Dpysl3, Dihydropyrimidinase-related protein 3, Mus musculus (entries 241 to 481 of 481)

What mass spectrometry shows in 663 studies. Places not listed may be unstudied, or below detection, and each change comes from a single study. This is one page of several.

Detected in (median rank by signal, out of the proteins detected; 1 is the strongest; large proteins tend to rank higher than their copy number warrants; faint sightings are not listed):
- splenic red pulp macrophages; #4400 of 6400 (1 study)

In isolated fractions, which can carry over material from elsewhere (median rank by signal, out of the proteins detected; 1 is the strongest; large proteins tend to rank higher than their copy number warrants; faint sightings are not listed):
- cortical neuron neurites, neurites; #12 of 4500 (1 study)
- cortical neuron soma, soma; #22 of 5800 (1 study)
- cortical neurons, axons; #10 of 1100 (1 study)
- retina photoreceptor segments, photoreceptor segments; #27 of 3000 (1 study)
- retina outer nuclear layer, outer nuclear layer; #28 of 3200 (1 study)
- hippocampus, FACS-sorted mossy fiber synaptosomes; #38 of 2400 (1 study)
- cortical cultures, culture medium (Mus musculus with Human alphaherpesvirus 1); #44 of 2600 (1 study)
- cortical cultures, culture medium; #46 of 2500 (1 study)
- embryonic fibroblasts, cytoplasm; #55 of 2000 (1 study)
- frontal cortex, synaptosomes; #75 of 3000 (1 study)
- embryonic fibroblasts, membranes; #89 of 3700 (1 study)
- C2C12 cells, cytoplasm; #160 of 6900 (1 study)
- brain, synaptic vesicles; #120 of 3100 (1 study)
- tail tendon, soluble fraction; #110 of 2600 (1 study)
- striatum, synaptosomes; #210 of 7800 (1 study)
- hippocampus, cytosol; #210 of 7800 (1 study)
- inferior colliculus, synaptosome-enriched P2 fraction; #170 of 4700 (1 study)
- cerebellar neurons, axons; #86 of 1100 (1 study)
- cortical neurons, membranes; #120 of 1900 (1 study)
- synaptosomes; #130 of 2300 (2 studies, 86 to 170)
- astrocytes, culture medium; #160 of 3400 (1 study)
- 9091 pancreatic cancer cells, culture medium; #150 of 2700 (1 study)
- primary myoblasts, cytoplasm; #180 of 3800 (1 study)
- hippocampus, synaptosomes; #190 of 3900 (6 studies, 84 to 480)
- retina, membranes; #170 of 2600 (2 studies, 120 to 230)
- small intestinal epithelial cells, cytosol; #260 of 4900 (1 study)
- cerebral cortex, synaptoneurosomes; #280 of 5500 (2 studies, 82 to 480)
- iKras PDAC cells, OOPS organic phase; #210 of 2600 (1 study)
- striatum, crude synaptosomes; #120 of 830 (1 study)
- cerebral cortex, cytosol; #380 of 8200 (1 study)
- brain, synaptoneurosomes; #280 of 4300 (1 study)
- C2C12 cells, nucleus; #330 of 5800 (1 study)
- striatum synaptosomes, synaptosomes; #240 of 2500 (1 study)
- cerebral cortex, synaptosomes; #380 of 6400 (2 studies, 180 to 580)
- Neuro-2a cells, soluble fraction; #180 of 1300 (1 study)
- TKE2 cells, extracellular vesicles; #190 of 1200 (1 study)
- spinal cord, insoluble fraction; #350 of 3800 (1 study)
- cerebral cortex, synaptic fraction; #240 of 1700 (1 study)
- fibroblasts, culture medium; #260 of 1900 (2 studies, 160 to 370)
- hippocampus, soluble fraction; #230 of 1500 (1 study)
- hippocampus, synaptic membranes; #350 of 2900 (1 study)
- brain, mitochondria; #340 of 2700 (2 studies, 290 to 400)
- brain, peptide fraction (molecular weight cut-off filtrate); #170 of 630 (1 study)
- hippocampus, autophagic vesicles; #300 of 1800 (1 study)
- embryonic fibroblasts, culture medium; #340 of 2200 (2 studies, 210 to 470)
- striatum, synaptic mitochondria; #240 of 1000 (1 study)
- prefrontal cortex, synaptic membranes; #430 of 3100 (1 study)
- striatum, synaptic membranes; #400 of 2700 (2 studies, 380 to 420)
- hippocampus, P2 membrane fraction; #420 of 2900 (1 study)
- dermal microvascular endothelial cells, extracellular vesicles; #460 of 3300 (1 study)
- hepatic stellate cells, cytosol; #440 of 3100 (1 study)
- brain, membranes; #490 of 3700 (4 studies, 200 to 910)
- brain and spinal cord, myelin; #560 of 4400 (1 study)
- tail tendon, high salt/SDS extract; #290 of 1100 (1 study)
- small intestinal epithelial cells, membranes; #700 of 6400 (1 study)
- brain, extracellular vesicles; #480 of 2900 (2 studies, 460 to 490)
- iKras PDAC cells, RNA-bound proteins (OOPS interface); #430 of 2200 (1 study)
- pancreas, soluble fraction; #600 of 4000 (1 study)
- GT1-7 cells, mitochondria; #560 of 3400 (1 study)
- heart, membranes; #690 of 4900 (1 study)
- brain, synaptosomes; #430 of 1800 (1 study)
- cerebellum, synaptic membranes; #560 of 3000 (1 study)
- lung, extracellular vesicles; #630 of 3600 (1 study)
- cancer-associated fibroblasts, culture medium; #620 of 3400 (1 study)
- pancreatic cancer cells, culture medium; #560 of 2800 (1 study)
- neocortex, 80S ribosomes; #540 of 2200 (1 study)
- bone marrow, cytoplasm; #1000 of 8000 (1 study)
- brain microvessels, microvascular fragments; #1100 of 9100 (1 study)
- brain, myelin; #470 of 1600 (1 study)
- SCLC cells, extracellular vesicles; #600 of 2300 (1 study)
- 8661 pancreatic cancer cells, culture medium; #680 of 2600 (1 study)
- heart left ventricle, soluble fraction; #860 of 3800 (1 study)
- lung, nuclear extract; #1200 of 7400 (1 study)
- bone marrow neutrophils, neutrophil extracellular traps (Mus musculus with SFTS virus); #930 of 4200 (1 study)
- heart, decellularized extracellular matrix; #740 of 2600 (1 study)
- brain endothelial cells, extracellular vesicles; #1000 of 4900 (1 study)
- GT1-7 cells, light organelle pellet; #970 of 3500 (1 study)

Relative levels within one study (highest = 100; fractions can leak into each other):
- right atrium 100, left atrium 82, left ventricle 51, right ventricle 42
- glomerular endothelial cells 100, mesangial cells 55, podocytes 16
- brain 100, kidney 16, liver 14
- tendon 100, muscle-tendon junction 35, skeletal muscle 21
- cultured microglia 100, microglia 47
- hippocampus 100, cerebral cortex 100, cerebellum 48
- brain 100, kidney 18, liver 17
- brain 100, large intestine 55, lung 49, stomach 43, down to liver 6
- sciatic nerve 100, dorsal spinal cord 49, dorsal root ganglion 45, paw skin 10
- fractions of neural stem cells: cytosol 100, whole 69, nucleus 17
- tectum 100, olfactory bulb 88, septum 86, striatum 82, down to cerebellum 26
- cone photoreceptors 100, rod photoreceptors 88, retina 43

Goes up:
- secreted proteins in concentrated culture supernatant of mouse 9091 pancreatic cancer cells; trametinib plus nintedanib (3 days) vs untreated: 1.7× (n=3)
- secreted proteins in concentrated culture supernatant of mouse 9091 pancreatic cancer cells; trametinib plus nintedanib (7 days) vs untreated: 1.5× (n=3)
- left brain hemisphere (without cerebellum) of male mice; K3 tauopathy model vs wild type, both vehicle-treated: 1.4× (n=4)
- interscapular brown adipose tissue of mice; high-fat diet vs normal chow diet: 1.6× (n=4)
- mouse C2C12 myoblast cells; Psme3 siRNA vs control luciferase siRNA: 1.6× (n=2)
- C2C12 mouse myotubes; sorafenib vs DMSO: 1.6× (n=3)
- colon of adult C57BL/6 mice; DSS-induced colitis vs healthy control: 1.6× (n=2)
- decellularized extracellular matrix of colon from mice; DSS colitis day 10 vs healthy: 1.6× (n=5)
- decellularized extracellular matrix of colon from mice; DSS colitis day 80 vs healthy: 1.9× (n=5)
- EpCAM+ colonic epithelial cells sorted from distal colon of C57BL/6 mice; C. rodentium-attached vs non-attached cells, wild-type infection at 6 dpi: 2.5× (n=3)
- EpCAM+ colonic epithelial cells sorted from distal colon of C57BL/6 mice; C. rodentium-attached vs non-attached cells, CRM12 infection at 6 dpi: 1.9× (n=3)
- mouse embryonic stem cells (E14TG2a) differentiated towards epiblast-like cells; 72 h of epiblast-like cell induction vs untreated: 3.3× (n=4)
- mouse E14Tg2a embryonic stem cells; serum/LIF steady state vs 2iL ground state: quantified only in SL steady state (n=3)
- mouse E14Tg2a embryonic stem cells; epiblast-like stem cells (72 h) vs 2iL ground state: quantified only in EpiLSC (n=3)
- mouse E14Tg2a embryonic stem cells; 2iL to serum/LIF for 3 days vs 2iL: quantified only in SL day 3 (n=3)
- mouse E14Tg2a embryonic stem cells; 2iL to serum/LIF for 7 days vs 2iL: quantified only in SL day 7 (n=3)
- mouse EPP2 pancreatic cancer cells with doxycycline-induced Cas9; Ctu1 knockout vs control, both with 50 nM rapamycin: 1.6× (n=5)
- mouse EPP2 pancreatic cancer cells with doxycycline-induced Cas9; 50 nM rapamycin (40 h) vs DMSO in Ctu1 knockout cells: 1.6× (n=5)
- mouse embryonic stem cell-derived gastruloids; 120 h vs 0 h: 2× (n=3)
- hearts of 26-day-old Bud23 fl/fl mice; Bud23 knockout (Mck-Cre) vs Cre-negative littermate control: 2.2× (n=3)
- heart tissue of mice; heterozygous Chchd10 mutant knock-in vs wild type: 1.4× (n=4)
- hearts of mice; AAV wild-type Rbm20 vs PBS, in wild-type mice: 1.6× (n=4)
- hearts of mice; Rbm20-R636Q homozygous (DCM) vs wild type, both given PBS: 1.4× (n=4)
- NP-40 soluble fraction of left ventricles of 14-17 week old mice; Rbm20 P635L knock-in vs wild type: 1.7× (n=6)
- NP-40 soluble fraction of left ventricles of 14-17 week old mice; Rbm20 R636Q knock-in vs wild type: 1.9× (n=6)
- primary hepatocytes isolated from mouse liver, cultured; Lrrc58 siRNA B vs scramble siRNA: 1.5× (n=5)
- kidney of adult mice; unilateral ureteral obstruction vs sham operation: 480× (n=5)
- kidney of adult male C57BL/6 mice; sepsis-associated acute kidney injury vs sepsis without kidney injury, both 24 h after LPS: 1.6× (n=6)
- extracted fraction of kidneys from mice; Pkd1nl/nl vs wild type: 8× (n=4)
- kidney of mice with hepatocyte-specific Uox deletion and control mice; liver-specific Uox knockout vs control: 3.1× (n=6)
- mouse kidney medullary (KM) cells; ethanol vs untreated, in Bbs4 knockout cells: 2.1× (n=3)
- Slc33a1 knockout KPK mouse lung cancer cells; Slc33a1 knockout with empty vector vs Slc33a1 cDNA add-back: 2.4× (n=3)
- whole lenses of postnatal day 30 C57BL/6J mice vs whole lenses of postnatal day 1 C57BL/6J mice; postnatal day 30 vs postnatal day 1, wild type: 1.6× (n=3)
- liver of BALB/c nude mice; SEKI melanoma xenograft cachexia vs tumour-free controls, females: 1.3× (n=2)
- liver of male C57BL/6 mice; CCl4 vs olive oil control: 1.5× (n=3)
- livers of adult female mice after 24 h fasting; hepatocyte Tsc1 knockout with RagA GTP vs wild type: 2× (n=4)
- cytoplasmic fraction of livers from 3-month-old C57BL/6 mice; hepatocyte-specific Atg7 knockout vs control: 7.4×
- cytoplasmic fraction of livers from 3-month-old C57BL/6 mice; hepatocyte Atg7 knockout with p62 S351A vs control: 4.9×
- mouse lung tumor-derived cells expressing Eml4-Alk variant 1; lorlatinib vs DMSO: 5× (n=4)
- mouse lung tumor-derived cells expressing Eml4-Alk variant 3; lorlatinib vs DMSO: 3.4× (n=4)
- oocyte-like cells (mini-oocytes) induced in culture from mouse embryonic stem cells vs fully grown oocytes collected from ovaries of mice; 4F mini-oocytes (day 21) vs in vivo fully grown oocytes: 12× (n=3)
- oocyte-like cells (mini-oocytes) induced in culture from mouse embryonic stem cells vs fully grown oocytes collected from ovaries of mice; 8F mini-oocytes (day 21) vs in vivo fully grown oocytes: 5.6× (n=3)
- neocortex lysate of CD-1 mice; E15.5 vs E14: 2.1× (n=3)
- mouse NIH-3T3 fibroblasts; valinomycin vs vehicle: 1.9× (n=3)
- mouse NIH/3T3 fibroblasts; cycloheximide vs control: 1.7× (n=4)
- NIH3T3 mouse fibroblast stable clones expressing human Erk1; Erk1 R84H vs wild-type Erk1, day 3: 2× (n=3)
- pancreatic islets of female mice; beta-cell Vps41 knockout vs floxed control: 2.6× (n=3)
- right ventricle of mice; Pkp2 conditional knockout vs control: 1.4× (n=5)
- sorted male germ cells from mouse testis; round spermatids vs late diplotene spermatocytes: 61× (n=3)
- back skin of mice; old vs young: 1.3× (n=4)

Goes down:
- brain of mice; aged vs postnatal day 25: 14× (n=3)
- brain of C57BL/6J mice; 4 weeks vs 1 week of age: 3.6× (n=9)
- brain of C57BL/6J mice; 8 weeks vs 4 weeks of age: 1.5× (n=10)
- crude synaptic vesicle fraction from brains of mice; 3 months vs 1 month old, wild type: 3.6× (n=3)
- crude synaptic vesicle fraction from brains of mice; 10 months vs 1 month old, wild type: 4.3× (n=3)
- conditioned serum-free medium of differentiated C2C12 myotubes; AICAR (0.5 mM, 6 h) vs untreated: 1.7× (n=5)
- conditioned serum-free medium of differentiated C2C12 myotubes; insulin (10 nM, 6 h) vs untreated: 2× (n=5)
- cerebral cortex of 6-week-old male mice; 7-nitroindazole vs untreated, in Cntnap2 knockout: 2.2× (n=4)
- cortical membrane fraction of female B6C3F1/J mice, reconstituted in peptidiscs; APP transgenic vs wild type, both vehicle-treated: 2× (n=3)
- EpCAM+ colonic epithelial cells sorted from distal colon of C57BL/6 mice; wild-type C. rodentium-attached cells (6 dpi) vs uninfected: 1.7× (n=3)
- EpCAM+ colonic epithelial cells sorted from distal colon of C57BL/6 mice; CRM12 C. rodentium-attached cells (6 dpi) vs uninfected: 1.7× (n=3)
- mouse embryonic fibroblasts and early iPSC colonies during reprogramming with Yamanaka factors; CYLD-deficient vs wild-type, day 4 of reprogramming: 2.1× (n=3)
- conditioned Opti-MEM medium (secretome) of doxycycline-induced Cas9 mouse embryonic fibroblasts; Dmxl1 and Dmxl2 double knockout vs control sgRNA: 1.5× (n=5)
- mouse embryonic stem cell lines cultured in 2i medium without feeders; NOD vs B6 strain background: 2× (n=9)
- 46C mouse embryonic stem cells; 2i + LIF medium vs serum + LIF medium: 1.9× (n=2)
- RNA-crosslinked protein interface fraction (OOPS) of mouse iKras pancreatic ductal adenocarcinoma cells; Kras G12D induction (doxycycline 24 h) vs uninduced: 1.5× (n=6)
- intestinal epithelial cells isolated from the colon of mice; wild-type Citrobacter rodentium infection vs uninfected: 2.3× (n=2)
- kidney of C57BL/6J mice; 4 weeks vs 1 week of age: 2.4× (n=10)
- liver of C57BL/6J mice; 4 weeks vs 1 week of age: 1.6× (n=10)
- cytoplasmic fraction of livers from 3-month-old C57BL/6 mice; p62 T352A knock-in vs p62 wild type, both with hepatocyte Atg7 knockout: 6×
- neural stem cells differentiated in culture from mouse E14 embryonic stem cells; Mettl9 knockout vs wild type: 2.4× (n=3)
- retinas of young adult C57BL/6J mice raised in the dark until P28 then in cyclic light; rd10 retinal degeneration vs wild type: 2× (n=6)
- synaptic membrane fraction from striatum of mice; glutamatergic neuron-specific Fbxo7 knockout vs wild type: 1.7× (n=3)
- testes of adult mice; Mov10l1 conditional knockout vs littermate control: 3.9× (n=5)
- testis of six-week-old male C57 mice; NHWD870 (4 mg/kg, 3 weeks) vs untreated: 1.4× (n=3)

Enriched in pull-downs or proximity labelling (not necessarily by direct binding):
- anti-PKA phospho-substrate (RRXS/T) pull-downs from wild-type mouse brain; PKA phospho-substrate antibody pull-down vs IgG control: 2.8× (n=4)
- APEX2 proximity-labelling streptavidin pull-downs from mouse C2C12 myoblasts; Twinkle-K320E-APEX2 vs empty vector: 2× (n=3)
- cerebral cortex of E18.5 mouse embryos; anti-Menin pull-down vs control IgG pull-down: 2.7× (n=2)
- streptavidin pull-downs from cortex of adult mice; Camk2a-TurboID neuron pull-down vs no-TurboID control pull-down: 12× (n=3)
- streptavidin pull-downs of TurboID-biotinylated proteins from hippocampus-cortex of adult C57BL/6J mice expressing TurboID in neurons after 5 days of biotin in drinking water; BIN1 isoform 1-TurboID vs cytosolic TurboID proximity labeling: 2.3× (n=9)
- streptavidin pull-downs from medial forebrain bundle of adult mice with APEX2 expressed in dopaminergic neurons; APEX2 labeling vs APEX2-negative control: 6.3× (n=4)
- anti-pSer2-RNAPII immunoprecipitates from mouse embryonic fibroblasts vs anti-IgG control immunoprecipitates from mouse embryonic fibroblasts; pSer2-RNAPII pull-down vs IgG control: quantified only in pSer2-RNAPII IP (n=3)
- Cplx4 peptide affinity purifications from detergent extracts of adult mouse retina; wild-type Cplx4 peptide pull-down vs SNARE-binding-deficient mutant Cplx4 peptide pull-down: 2.4× (n=6, technical repeats)
- anti-DDX41 or IgG immunoprecipitates from mouse retina; anti-DDX41 pull-down from wild-type vs IgG control pull-down: 11× (n=4)
- streptavidin pull-downs from striatum of adult mice with APEX2 expressed in dopaminergic neurons; APEX2 labeling vs APEX2-negative control: 17× (n=4)
- streptavidin pull-downs from ventral midbrain of adult mice with APEX2 expressed in dopaminergic neurons; APEX2 labeling vs APEX2-negative control: 6.3× (n=4)

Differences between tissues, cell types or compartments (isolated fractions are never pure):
- Mus musculus brain; MDVs vs parental mitochondria, PINK1 knockout: 5.6× lower (n=3)
- Mus musculus; brain capillary fraction vs whole brain lysate: 9.2× lower (n=4)
- Mus musculus; isolated brain endothelial cells vs full brain tissue: 9.5× lower (n=4)
- Mus musculus synaptic membranes; cerebellum vs hippocampus, males: 1.6× lower (n=4)
- Mus musculus; cerebellum vs frontal cortex: 1.8× lower (n=8)
- Mus musculus; tuft cells vs secretory progenitors and deep crypt secretory cells: quantified only in Tuft (n=3)
- Mus musculus; GFP-positive interneurons vs GFP-negative cells, both from sham mice: 4.1× higher (n=6)
- Mus musculus; GFP-positive interneurons vs GFP-negative cells, both sham: 2.8× higher (n=6)
- Mus musculus; cTECs vs mTECs: 2.3× lower (n=3)
- FACS-sorted cells from mouse embryonic stem cell-derived gastruloids; BFP-positive vs reporter-negative cells: 1.7× lower (n=3)
- FACS-sorted cells from mouse embryonic stem cell-derived gastruloids; RFP-positive vs reporter-negative cells: 1.9× higher (n=3)
- Mus musculus; kidney vs brain: 6.2× lower (n=2)
- Mus musculus; kidney vs brain: 5.6× lower (n=2)
- Mus musculus nuclear extract; kidney vs liver, ZT4: 3× higher (n=3)
- Mus musculus nuclear extract; kidney vs liver, ZT7: 3.3× higher (n=3)
- heart tissue of mice; left atrium vs left ventricle: 1.6× higher (n=3)
- Mus musculus; liver vs brain: 7.3× lower (n=2)
- Mus musculus; liver vs brain: 5.9× lower (n=2)
- Mus musculus nuclear extract; lung vs liver, ZT7: 24× higher (n=3)
- Mus musculus nuclear extract; lung vs liver, ZT10: 8.5× higher (n=3)
- Mus musculus; mesangial cells vs endothelial cells: 1.7× lower (n=5)
- mouse neural stem cells; nucleus vs whole cell input: 4× lower (n=4)
- mouse neural stem cells; nucleus vs cytosol: 5.9× lower (n=4)
- Mus musculus; podocytes vs endothelial cells: 6× lower (n=5)
- heart tissue of mice; right atrium vs right ventricle: 2.4× higher (n=3)
- Mus musculus; epithelial cell-enriched fraction vs whole jejunum tissue: 3.8× lower (n=9)
- soleus muscle of mice, dissected into parts; tendon vs central muscle: 4.5× higher (n=4)
- soleus muscle of mice, dissected into parts; tendon vs muscle-tendon junction: 2.7× higher (n=4)

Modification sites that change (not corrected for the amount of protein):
- S472 phosphorylation (Q62188): quiescent primary lung fibroblasts from mice, grown to confluence in culture; 450 mOsm/l medium vs 350 mOsm/l control, both at 37 °C: 2.1× lower (n=2)
- S472 phosphorylation (Q62188): quiescent primary lung fibroblasts from mice, grown to confluence in culture; 32 °C vs 37 °C, both in 350 mOsm/l medium: 1.8× lower (n=2)
- S522 phosphorylation (Q62188): mouse 3T3-L1 adipocytes differentiated in culture; dexamethasone vs untreated, both insulin-stimulated: 3.9× lower (n=4)
- S522 phosphorylation (Q62188): mouse 3T3-L1 adipocytes differentiated in culture; dexamethasone vs untreated, both unstimulated: 3.7× lower (n=4)
- S522 phosphorylation (Q62188): ULK1/ULK2 double knockout mouse embryonic fibroblasts; HBSS starvation (1 h) vs fed DMEM, in ULK1-re-expressing cells: 3.4× higher (n=5)
- S522 phosphorylation (Q62188): quiescent primary lung fibroblasts from mice, grown to confluence in culture; 32 °C vs 37 °C, both in 350 mOsm/l medium: 1.6× higher (n=2)
- S522 phosphorylation (Q62188): mouse NMuMG mammary epithelial cells stably expressing the indicated construct; Fgfr2 lacking exon 18 overexpression vs GFP: quantified only in Fgfr2-dE18 (n=4)
- S522 phosphorylation (Q62188): mouse NMuMG mammary epithelial cells stably expressing the indicated construct; Fgfr2 lacking exon 18 vs full-length Fgfr2: 6.5× higher (n=4)
- S522 phosphorylation (Q62188): mouse NMuMG mammary epithelial cells stably expressing the indicated construct; Fgfr2 lacking exon 18 fused to Bicc1 vs full-length Fgfr2 fused to Bicc1: 2.6× higher (n=3)
- S536 phosphorylation (Q62188): brain hemispheres of mice; K3 tauopathy transgenic vs wild type, both vehicle-treated: 1.3× higher (n=4)
- S536 phosphorylation (Q62188): left brain hemisphere (without cerebellum) of male mice; K3 tauopathy model vs wild type, both vehicle-treated: 1.4× higher (n=4)
- S539 phosphorylation (Q62188): brain hemispheres of mice; K3 tauopathy transgenic vs wild type, both vehicle-treated: 1.4× higher (n=4)
- S539 phosphorylation (Q62188): left brain hemisphere (without cerebellum) of male mice; K3 tauopathy model vs wild type, both vehicle-treated: 1.3× higher (n=4)
- S541 phosphorylation (Q62188): brain (anterior left hemisphere) of mice; P301S (PS19) tauopathy model vs wild type: 2.4× higher (n=4)
- S564 phosphorylation (Q62188): hippocampus of 4-week-old mice; TrkC D240A;D242A knock-in vs wild type: 1.7× higher (n=4)
- T507 phosphorylation (Q62188): brain hemispheres of mice; K3 tauopathy transgenic vs wild type, both vehicle-treated: 1.4× higher (n=4)
- T508 phosphorylation (Q62188): left brain hemisphere (without cerebellum) of male mice; K3 tauopathy model vs wild type, both vehicle-treated: 1.4× higher (n=4)
- T509 phosphorylation (Q62188): 3T3-L1 adipocytes differentiated in culture from fibroblasts; insulin stimulation vs no insulin, both untreated: 2.3× lower (n=4)
- T509 phosphorylation (Q62188): mouse 3T3-L1 adipocytes differentiated in culture; LY2090314 (100 nM, 20 min) vs DMSO: 2× lower (n=4)
- T509 phosphorylation (Q62188): mouse 3T3-L1 adipocytes differentiated in culture; dexamethasone vs untreated, both insulin-stimulated: 4.5× lower (n=4)
- T509 phosphorylation (Q62188): mouse 3T3-L1 adipocytes differentiated in culture; dexamethasone vs untreated, both unstimulated: 4.7× lower (n=4)
- T509 phosphorylation (Q62188): brain hemispheres of mice; K3 tauopathy transgenic vs wild type, both vehicle-treated: 1.4× higher (n=4)
- T509 phosphorylation (Q62188): left brain hemisphere (without cerebellum) of male mice; K3 tauopathy model vs wild type, both vehicle-treated: 1.4× higher (n=4)
- T509 phosphorylation (Q62188): ULK1/ULK2 double knockout mouse embryonic fibroblasts; HBSS starvation (1 h) vs fed DMEM, in ULK1-re-expressing cells: 4.1× higher (n=5)
- T514 phosphorylation (Q62188): brain (anterior left hemisphere) of mice; P301S (PS19) tauopathy model vs wild type: 3.1× higher (n=4)
- T514 phosphorylation (Q62188): brain hemispheres of mice; K3 tauopathy transgenic vs wild type, both vehicle-treated: 1.7× higher (n=4)
- T514 phosphorylation (Q62188): left brain hemisphere (without cerebellum) of male mice; K3 tauopathy model vs wild type, both vehicle-treated: 1.6× higher (n=4)
- T514 phosphorylation (Q62188): ULK1/ULK2 double knockout mouse embryonic fibroblasts; HBSS starvation (1 h) vs fed DMEM, in ULK1-re-expressing cells: 4.9× higher (n=5)
- T514 phosphorylation (Q62188): quiescent primary lung fibroblasts from mice, grown to confluence in culture; 32 °C vs 37 °C, both in 350 mOsm/l medium: 1.7× higher (n=2)
- T514 phosphorylation (Q62188): mouse NMuMG mammary epithelial cells stably expressing the indicated construct; Fgfr2 lacking exon 18 fused to Bicc1 vs full-length Fgfr2 fused to Bicc1: 1.6× higher (n=3)
- T514 and/or S518 phosphorylation (Q62188): mouse 3T3-L1 adipocytes differentiated in culture; LY2090314 (100 nM, 20 min) vs DMSO: 2.9× lower (n=4)
- T514 and/or S518 phosphorylation (Q62188): mouse 3T3-L1 adipocytes differentiated in culture; dexamethasone vs untreated, both insulin-stimulated: 4.3× lower (n=4)
- T514 and/or S518 phosphorylation (Q62188): mouse 3T3-L1 adipocytes differentiated in culture; dexamethasone vs untreated, both unstimulated: 3.5× lower (n=4)
- T519 phosphorylation (Q62188): mouse 3T3-L1 adipocytes differentiated in culture; dexamethasone vs untreated, both insulin-stimulated: 3.6× lower (n=4)
- T519 phosphorylation (Q62188): mouse 3T3-L1 adipocytes differentiated in culture; dexamethasone vs untreated, both unstimulated: 4.3× lower (n=4)
- T524 phosphorylation (Q62188): brain hemispheres of mice; K3 tauopathy transgenic vs wild type, both vehicle-treated: 1.5× higher (n=4)
- Y477 phosphotyrosine (Q62188): mouse NMuMG mammary epithelial cells stably expressing the indicated construct; Fgfr2 lacking exon 18 vs full-length Fgfr2: quantified only in Fgfr2-dE18 (n=3)